== CREG (Cellular repressor of E1A-stimulated genes, isoform A) in Drosophila melanogaster ==

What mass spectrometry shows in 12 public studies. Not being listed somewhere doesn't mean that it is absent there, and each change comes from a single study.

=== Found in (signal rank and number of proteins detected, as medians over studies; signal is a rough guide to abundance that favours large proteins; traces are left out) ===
midgut | #370 of 1900 (2 studies, 210 to 540)
flight muscle | #750 of 2200 (1 study)
prepupa | #1800 of 6900 (1 study)
testis | #2300 of 5700 (1 study)
head | #2600 of 5300 (3 studies, 2300 to 2700)

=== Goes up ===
fat body of third instar Drosophila melanogaster larvae | POLγ exonuclease-deficient mtDNA mutator vs tamas wild-type control | 1.8x (n=4)

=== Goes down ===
dissected guts of adult male Drosophila melanogaster | P. entomophila infection (16 h) vs uninfected | 2x (n=5)
dissected guts of adult female Drosophila melanogaster | P. entomophila infection (16 h) vs uninfected | 2.3x (n=5)
indirect flight muscles of adult Drosophila melanogaster | salm knockdown vs wild type | 3x (n=2)
whole third instar Drosophila melanogaster larvae | heterozygous dilp1 mutation vs mtDNA mutator alone | 2.6x (n=4)
wing imaginal discs of third-instar larvae of Drosophila melanogaster | RpS3 heterozygous mutant vs wild type | 1.9x (n=3)

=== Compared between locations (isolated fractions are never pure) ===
Drosophila melanogaster | jump muscle vs flight muscle | 3.6x lower (n=2)